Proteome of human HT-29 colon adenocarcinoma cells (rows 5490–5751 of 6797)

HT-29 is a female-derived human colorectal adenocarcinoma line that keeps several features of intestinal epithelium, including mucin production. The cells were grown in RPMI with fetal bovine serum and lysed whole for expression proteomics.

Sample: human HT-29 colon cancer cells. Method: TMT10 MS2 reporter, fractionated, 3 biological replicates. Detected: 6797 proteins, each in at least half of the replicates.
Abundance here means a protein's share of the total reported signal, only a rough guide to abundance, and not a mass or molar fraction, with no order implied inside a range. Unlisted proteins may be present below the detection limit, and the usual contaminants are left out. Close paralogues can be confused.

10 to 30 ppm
gene	name
ACAD11	Acyl-CoA dehydrogenase family member 11
ACD	Adrenocortical dysplasia protein homolog
ADA	Adenosine deaminase
AEBP2	Zinc finger protein AEBP2
AGGF1	Angiogenic factor with G patch and FHA domains 1
ALG13	UDP-N-acetylglucosamine transferase subunit ALG13
ANAPC2	Anaphase-promoting complex subunit 2
ARHGEF26	Rho guanine nucleotide exchange factor 26
ARRB1	Beta-arrestin-1
ASAH1	Acid ceramidase
ATG2B	Autophagy-related protein 2 homolog B
ATM	Serine-protein kinase ATM
ATP11C	Phospholipid-transporting ATPase IG
ATP5MC3/ATP5MC1/ATP5MC2	ATP synthase F(0) complex subunit C3, mitochondrial
ATP5ME	ATP synthase F(0) complex subunit e, mitochondrial
ATXN1L	Ataxin-1-like
AUH	Methylglutaconyl-CoA hydratase, mitochondrial
AXL	Tyrosine-protein kinase receptor UFO
AZI2	5-azacytidine-induced protein 2
BAG4	BAG family molecular chaperone regulator 4
BCL7A	B-cell CLL/lymphoma 7 protein family member A
BCL9	B-cell CLL/lymphoma 9 protein
BEND5	BEN domain-containing protein 5
BICRA	BRD4-interacting chromatin-remodeling complex-associated protein
BLOC1S6	Biogenesis of lysosome-related organelles complex 1 subunit 6
BPHL	Serine hydrolase BPHL
BRSK2	Serine/threonine-protein kinase BRSK2
C2CD2L	Phospholipid transfer protein C2CD2L
C8orf82	UPF0598 protein C8orf82
CAP2	Adenylyl cyclase-associated protein 2
CARD11	Caspase recruitment domain-containing protein 11
CBFA2T2	Protein CBFA2T2
CCNH	Cyclin-H
CD58	Lymphocyte function-associated antigen 3
CDK5	Cyclin-dependent kinase 5
CDKN1B	Cyclin-dependent kinase inhibitor 1B
CDO1	Cysteine dioxygenase type 1
CDPF1	Cysteine-rich DPF motif domain-containing protein 1
CDR2	Cerebellar degeneration-related protein 2
CENPB	Major centromere autoantigen B
CHST14	Carbohydrate sulfotransferase 14
CHUK	Inhibitor of nuclear factor kappa-B kinase subunit alpha
CIC	Protein capicua homolog
CLK3	Dual specificity protein kinase CLK3
CLSTN3	Calsyntenin-3
CNMD	Leukocyte cell-derived chemotaxin 1
COL1A1	Collagen alpha-1(I) chain
COMMD6	COMM domain-containing protein 6
COX7A2L	Cytochrome c oxidase subunit 7A2-like, mitochondrial
CSNK1E	Casein kinase I isoform epsilon
CTIF	CBP80/20-dependent translation initiation factor
CXorf38	Uncharacterized protein CXorf38
DCAF10	DDB1- and CUL4-associated factor 10
DCBLD1	Discoidin, CUB and LCCL domain-containing protein 1
DCP1B	mRNA-decapping enzyme 1B
DENND10/DENND10P1	DENN domain-containing protein 10
DENND11	DENN domain-containing protein 11
DGUOK	Deoxyguanosine kinase, mitochondrial
DHDDS	Dehydrodolichyl diphosphate synthase complex subunit DHDDS
DNAJC30	DnaJ homolog subfamily C member 30, mitochondrial
DZIP3	E3 ubiquitin-protein ligase DZIP3
E2F3	Transcription factor E2F3
E4F1	Transcription factor E4F1
EEPD1	Endonuclease/exonuclease/phosphatase family domain-containing protein 1
ELMOD2	ELMO domain-containing protein 2
ENTPD6	Ectonucleoside triphosphate diphosphohydrolase 6
EP300	Histone acetyltransferase p300
ERF	ETS domain-containing transcription factor ERF
ERGIC2	Endoplasmic reticulum-Golgi intermediate compartment protein 2
ESCO2	N-acetyltransferase ESCO2
FAM20B	Glycosaminoglycan xylosylkinase
FAS	Tumor necrosis factor receptor superfamily member 6
FBXO22	F-box only protein 22
FBXW11	F-box/WD repeat-containing protein 11
FCHSD1	F-BAR and double SH3 domains protein 1
FIRRM	FIGNL1-interacting regulator of recombination and mitosis
FNTA	Protein farnesyltransferase/geranylgeranyltransferase type-1 subunit alpha
GCAT	2-amino-3-ketobutyrate coenzyme A ligase, mitochondrial
GM2A	Ganglioside GM2 activator
GPC3	Glypican-3
GPCPD1	Glycerophosphocholine phosphodiesterase GPCPD1
GPSM1	G-protein-signaling modulator 1
GSKIP	GSK3B-interacting protein
GTSE1	G2 and S phase-expressed protein 1
HIKESHI	Protein Hikeshi
HOXA13/HOXC13	Homeobox protein Hox-A13
HTRA2	Serine protease HTRA2, mitochondrial
IFI35	Interferon-induced 35 kDa protein
IFT57	Intraflagellar transport protein 57 homolog
ING2	Inhibitor of growth protein 2
INSR	Insulin receptor
IPPK	Inositol-pentakisphosphate 2-kinase
ISCA2	Iron-sulfur cluster assembly 2 homolog, mitochondrial
ITFG2	KICSTOR complex protein ITFG2
ITM2C	Integral membrane protein 2C
ITPK1	Inositol-tetrakisphosphate 1-kinase
KANSL3	KAT8 regulatory NSL complex subunit 3
KCTD12	BTB/POZ domain-containing protein KCTD12
KIAA0753	Protein moonraker
KIZ	Centrosomal protein kizuna
KLHL25	Kelch-like protein 25
LAGE3	EKC/KEOPS complex subunit LAGE3
LDLRAP1	Low density lipoprotein receptor adapter protein 1
LIG4	DNA ligase 4
LSM11	U7 snRNA-associated Sm-like protein LSm11
LYRM4	LYR motif-containing protein 4
MAD2L2	Mitotic spindle assembly checkpoint protein MAD2B
MAU2	MAU2 chromatid cohesion factor homolog
MBD1	Methyl-CpG-binding domain protein 1
MEAK7	MTOR-associated protein MEAK7
MGAT1	Alpha-1,3-mannosyl-glycoprotein 2-beta-N-acetylglucosaminyltransferase
Mgu	Uroporphyrinogen-III synthase
MID1	E3 ubiquitin-protein ligase Midline-1
MID1IP1	Mid1-interacting protein 1
MKNK1	MAP kinase-interacting serine/threonine-protein kinase 1
MPZL1	Myelin protein zero-like protein 1
MRPL4	Large ribosomal subunit protein uL4m
MSANTD7	Myb/SANT-like DNA-binding domain-containing protein 7
MSL1	Male-specific lethal 1 homolog
MSL3	MSL complex subunit 3
MTFMT	Methionyl-tRNA formyltransferase, mitochondrial
MTFR1L	Mitochondrial fission regulator 1-like
MTRES1	Mitochondrial transcription rescue factor 1
MTRF1L	Peptide chain release factor 1-like, mitochondrial
MTX2	Metaxin-2
NACC2	Nucleus accumbens-associated protein 2
NARF	Nuclear prelamin A recognition factor
NAV2	Neuron navigator 2
NCAM1	Neural cell adhesion molecule 1
NDUFB3	NADH dehydrogenase [ubiquinone] 1 beta subcomplex subunit 3
NDUFS7	NADH dehydrogenase [ubiquinone] iron-sulfur protein 7, mitochondrial
NECTIN1	Nectin-1
NEIL2	Endonuclease 8-like 2
NENF	Neudesin
NFU1	NFU1 iron-sulfur cluster scaffold homolog, mitochondrial
NFYB	Nuclear transcription factor Y subunit beta
NME3	Nucleoside diphosphate kinase 3
NOL3	Nucleolar protein 3
NT5DC3	5'-nucleotidase domain-containing protein 3
NTAN1	Protein N-terminal asparagine amidohydrolase
NTPCR	Cancer-related nucleoside-triphosphatase
NUP42	Nucleoporin NUP42
OSGEP	tRNA N6-adenosine threonylcarbamoyltransferase
PAIP2	Polyadenylate-binding protein-interacting protein 2
PARP9	Protein mono-ADP-ribosyltransferase PARP9
PAXIP1	PAX-interacting protein 1
PDE6D	Retinal rod rhodopsin-sensitive cGMP 3',5'-cyclic phosphodiesterase subunit delta
PDE8A	High affinity cAMP-specific and IBMX-insensitive 3',5'-cyclic phosphodiesterase 8A
PHF12	PHD finger protein 12
PIEZO1	Piezo-type mechanosensitive ion channel component 1
PLA2G15	Lysosomal phospholipase A and acyltransferase
PLBD1	Phospholipase B-like 1
PLBD2	Putative phospholipase B-like 2
PLCG2	1-phosphatidylinositol 4,5-bisphosphate phosphodiesterase gamma-2
POLK	DNA polymerase kappa
POLR3K	DNA-directed RNA polymerase III subunit RPC10
POMK	Protein O-mannose kinase
PON2	Serum paraoxonase/arylesterase 2
POU2F1	POU domain, class 2, transcription factor 1
PPFIBP2	Liprin-beta-2
PROCR	Endothelial protein C receptor
PRR5	Proline-rich protein 5
PRTFDC1	Phosphoribosyltransferase domain-containing protein 1
PTEN	Phosphatidylinositol 3,4,5-trisphosphate 3-phosphatase and dual-specificity protein phosphatase PTEN
PTGR2	Prostaglandin reductase 2
PTGR3	Prostaglandin reductase 3
PTPRG	Receptor-type tyrosine-protein phosphatase gamma
RAB11FIP4	Rab11 family-interacting protein 4
RAB9A	Ras-related protein Rab-9A
RAD17	Cell cycle checkpoint protein RAD17
RAD54L2	Helicase ARIP4
RASGRP2	RAS guanyl-releasing protein 2
RASSF1	Ras association domain-containing protein 1
RBBP8	DNA endonuclease RBBP8
RBM23	Probable RNA-binding protein 23
RFFL	E3 ubiquitin-protein ligase rififylin
RHBDD2	Rhomboid domain-containing protein 2
RINT1	RAD50-interacting protein 1
RIOX1	Ribosomal oxygenase 1
RIPK3	Receptor-interacting serine/threonine-protein kinase 3
RIPOR1	Rho family-interacting cell polarization regulator 1
RMC1	Regulator of MON1-CCZ1 complex
RMI2	RecQ-mediated genome instability protein 2
RNF138	E3 ubiquitin-protein ligase RNF138
RNF167	E3 ubiquitin-protein ligase RNF167
RNF34	E3 ubiquitin-protein ligase RNF34
SAC3D1	SAC3 domain-containing protein 1
SAMD4B	Protein Smaug homolog 2
SAP30	Histone deacetylase complex subunit SAP30
SBSPON	Somatomedin-B and thrombospondin type-1 domain-containing protein
SC5D	Lathosterol oxidase
SCML2	Sex comb on midleg-like protein 2
SCO2	Protein SCO2 homolog, mitochondrial
SCRN3	Secernin-3
SEC24A	Protein transport protein Sec24A
SELENOK	Selenoprotein K
SESN2	Sestrin-2
SGK2	Serine/threonine-protein kinase Sgk2
SIDT2	SID1 transmembrane family member 2
SLC25A29	Mitochondrial basic amino acids transporter
SLC33A1	Acetyl-coenzyme A transporter 1
SLC38A9	Neutral amino acid transporter 9
SLC41A3/SLC41A1/SLC41A2	Solute carrier family 41 member 3
SLC5A6	Sodium-dependent multivitamin transporter
SLFN5	Schlafen family member 5
SMIM12	Small integral membrane protein 12
SMPD2	Sphingomyelin phosphodiesterase 2
SNRPD1	Small nuclear ribonucleoprotein Sm D1
SNX30	Sorting nexin-30
SPATA20	Spermatogenesis-associated protein 20
ST7	Suppressor of tumorigenicity 7 protein
STMN2	Stathmin-2
STMN3	Stathmin-3
STXBP5	Syntaxin-binding protein 5
SURF1	Surfeit locus protein 1
SURF4	Surfeit locus protein 4
TAF1C	TATA box-binding protein-associated factor RNA polymerase I subunit C
TAMM41	Phosphatidate cytidylyltransferase, mitochondrial
TANGO6	Transport and Golgi organization protein 6 homolog
TBC1D10A	TBC1 domain family member 10A
TCIRG1	V-type proton ATPase 116 kDa subunit a 3
TEPSIN	AP-4 complex accessory subunit Tepsin
TFDP1	Transcription factor Dp-1
THEM4	Acyl-coenzyme A thioesterase THEM4
TLCD3A	TLC domain-containing protein 3A
TMEM160	Transmembrane protein 160
TMEM41A	Transmembrane protein 41A
TMEM41B	Transmembrane protein 41B
TMEM9	Proton-transporting V-type ATPase complex assembly regulator TMEM9
TNFRSF10B	Tumor necrosis factor receptor superfamily member 10B
TOP1MT	DNA topoisomerase I, mitochondrial
TOP3B	DNA topoisomerase 3-beta-1
TRAPPC5	Trafficking protein particle complex subunit 5
TRIM4	E3 ubiquitin-protein ligase TRIM4
TRIM5	Tripartite motif-containing protein 5
TRMT61A	tRNA (adenine(58)-N(1))-methyltransferase catalytic subunit TRMT61A
TSC22D2	TSC22 domain family protein 2
TTC21B	Tetratricopeptide repeat protein 21B
TTC5	Tetratricopeptide repeat protein 5
TTN	Titin
TUBGCP5	Gamma-tubulin complex component 5
TUBGCP6	Gamma-tubulin complex component 6
UBE2H	Ubiquitin-conjugating enzyme E2 H
UBP1	Upstream-binding protein 1
UBQLN2	Ubiquilin-2
UCK1	Uridine-cytidine kinase 1
ULBP2/RAET1L/RAET1G	UL16-binding protein 2
ULK3	Serine/threonine-protein kinase ULK3
VIPAS39	Spermatogenesis-defective protein 39 homolog
VKORC1	Vitamin K epoxide reductase complex subunit 1
WBP2	WW domain-binding protein 2
WDR35	WD repeat-containing protein 35
WDR45B	WD repeat domain phosphoinositide-interacting protein 3
ZC3H10	Zinc finger CCCH domain-containing protein 10
ZDHHC13	Palmitoyltransferase ZDHHC13
ZFX	Zinc finger X-chromosomal protein
ZFYVE26	Zinc finger FYVE domain-containing protein 26
ZNF316	Zinc finger protein 316
ZNF587B/ZNF552/ZNF814	Zinc finger protein 587B
ZNF629	Zinc finger protein 629
ZNF8	Zinc finger protein 8
ZRSR2/ZRSR2P1	U2 small nuclear ribonucleoprotein auxiliary factor 35 kDa subunit-related protein 2